Title: Metabolites identified across pooled tissues of the bamboo orchid Arundina graminifolia

Several tissues of the bamboo orchid Arundina graminifolia, a terrestrial orchid of tropical Asia used in folk medicine, were combined and profiled by liquid chromatography with tandem mass spectrometry. Compounds were named by matching fragment spectra to reference libraries after redundant spectra were removed. The list therefore covers only molecules with a good library match, and it cannot show which tissue a compound came from.

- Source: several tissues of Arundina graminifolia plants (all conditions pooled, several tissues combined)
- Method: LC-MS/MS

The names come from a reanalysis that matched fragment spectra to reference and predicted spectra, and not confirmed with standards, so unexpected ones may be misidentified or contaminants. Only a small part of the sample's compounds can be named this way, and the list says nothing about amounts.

3,4,5-Trimethoxyphenol; 3-(4-Hydroxy-3-methoxyphenyl)propyl 3-(4-hydroxyphenyl)propanoate; 5'-Methylthioadenosine; Adenine; Afzelechin; Choline; Coniferyl aldehyde; Dehydroascorbic acid; Dihydrokaempferol; Guanosine.
Isoscoparin; Jasmonic acid; Loliolide; Methyl ferulate; Mucic acid; N-Acetylphenylalanine; N-Acetyltryptophan; N6-Threonylcarbamoyladenosine; Nicotinamide riboside; Pantothenic acid.
Phenylalanine; Phenylethanolamine; Phosphocholine; Pinocembrin; Quinic acid; Riboflavin; Sinapic acid; Syringaldehyde; Thr-Phe; Thymine.
Tryptophan; Valylphenylalanine; Vicenin 2.

Much of the list comes from phenylpropanoid metabolism. It includes the monolignol precursor coniferyl aldehyde and the related phenylpropanoids methyl ferulate, sinapic acid and syringaldehyde, and flavonoids such as dihydrokaempferol, pinocembrin, afzelechin and the C-glycosyl flavones isoscoparin and vicenin-2. The plant hormone jasmonic acid and loliolide, a breakdown product of carotenoids, were also matched, alongside common nucleosides, amino acids and vitamins.